SEC14 domain and spectrin repeat-containing protein 1 (SESTD1), Bos taurus

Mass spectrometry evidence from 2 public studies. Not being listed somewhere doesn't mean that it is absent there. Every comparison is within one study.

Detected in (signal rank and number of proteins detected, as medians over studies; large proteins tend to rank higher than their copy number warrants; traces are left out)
- MDBK cells (Bos taurus with Caprine alphaherpesvirus 1) | no. 1800 of 3100 (1 study)
- MDBK cells | no. 1800 of 3100 (1 study)
- myoblasts | no. 3100 of 4800 (1 study)